**Arabidopsis thaliana Autophagy-related protein 8g (ATG8G) [Q9LZZ9]**

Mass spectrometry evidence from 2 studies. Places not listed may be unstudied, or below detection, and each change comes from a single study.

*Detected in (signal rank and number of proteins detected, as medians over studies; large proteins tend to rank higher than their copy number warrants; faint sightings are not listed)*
  whole plant	#6400 of 10000 (1 study)

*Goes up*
  nitrogen starvation vs control with nitrogen, in atg5 knockout [Arabidopsis thaliana plants]: 2.8-fold (n=4)
  nitrogen starvation vs control with nitrogen, in atg7 knockout [Arabidopsis thaliana plants]: 2.3-fold (n=4)